# Rgs17 Regulator of G-protein signaling 17 in Rattus norvegicus [F1M0G0]

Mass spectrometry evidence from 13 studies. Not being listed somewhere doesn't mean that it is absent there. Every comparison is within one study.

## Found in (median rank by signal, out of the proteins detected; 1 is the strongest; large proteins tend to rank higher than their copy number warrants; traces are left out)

medial prefrontal cortex | #1600 of 4500 (1 study)
brain | #2100 of 5700 (2 studies)
hippocampus | #2600 of 8500 (2 studies, 1700 to 3600)
cerebellum molecular layer | #2300 of 5100 (1 study)
cultured neuronal cells | #3200 of 6300 (1 study)
frontal cortex | #3400 of 6700 (1 study)
spinal cord | #3900 of 6700 (2 studies, 2900 to 4800)
neurointermediate lobe of pituitary | #4000 of 6800 (1 study)

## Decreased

1 day of differentiation vs undifferentiated myoblasts, in membrane-enriched fraction of rat L6 myoblast cell line differentiated into myotubes: 1.3× (n=3)
3 days of differentiation vs undifferentiated myoblasts, in membrane-enriched fraction of rat L6 myoblast cell line differentiated into myotubes: 1.4× (n=3)

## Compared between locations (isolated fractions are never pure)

synaptic vesicle fraction vs synaptosome fraction, in Rattus norvegicus brain: 13× lower (n=3)